PF3D7_1425900, Protein HGH1 N-terminal domain-containing protein in Plasmodium falciparum

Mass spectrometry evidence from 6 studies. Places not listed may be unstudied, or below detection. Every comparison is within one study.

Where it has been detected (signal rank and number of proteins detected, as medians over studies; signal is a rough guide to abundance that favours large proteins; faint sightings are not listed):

  asexual blood stage (Plasmodium falciparum with Homo sapiens)	rank 530 of 5900 (1 study)
  gametocytes	rank 930 of 4300 (1 study)
  cultured cells	rank 900 of 3800 (2 studies, 500 to 1300)
  cultured cells (Plasmodium falciparum with Homo sapiens)	rank 1400 of 2600 (1 study)
  stage V gametocytes	rank 1300 of 2300 (1 study)

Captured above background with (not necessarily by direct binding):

  PHD2-GFP pull-down vs control beads, in GFP-trap pull-downs from nuclear extract of mixed-stage asexual Plasmodium falciparum 3D7 parasites: 21x (n=4)
  BDP1-GFP pull-down vs control beads, in GFP-trap pull-downs from nuclear extract of mixed-stage asexual Plasmodium falciparum 3D7 parasites: 5.8x (n=4)
  TAF1/BDP5-GFP pull-down vs control beads, in GFP-trap pull-downs from nuclear extract of mixed-stage asexual Plasmodium falciparum 3D7 parasites: 26x (n=4)
  PF3D7_0306100-GFP pull-down vs control beads, in GFP-trap pull-downs from nuclear extract of mixed-stage asexual Plasmodium falciparum 3D7 parasites: 13x (n=4)
  PF3D7_1451200-GFP pull-down vs control beads, in GFP-trap pull-downs from nuclear extract of mixed-stage asexual Plasmodium falciparum 3D7 parasites: 31x (n=4)